# Streptomyces albus Uncharacterized protein (SSHG_02072)

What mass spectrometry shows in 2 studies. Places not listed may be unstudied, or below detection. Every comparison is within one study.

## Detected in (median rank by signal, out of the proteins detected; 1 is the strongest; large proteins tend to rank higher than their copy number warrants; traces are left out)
- cultured cells [no. 210 of 2200 (1 study)]

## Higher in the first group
- 1 copy of CYP119 vs control strain without CYP119, in Streptomyces albus cultures grown in test tubes for 1 day: quantified only in 1 copy (n=6)
- 3 copies of CYP119 vs control strain without CYP119, in Streptomyces albus cultures grown in test tubes for 1 day: quantified only in 3 copies (n=6)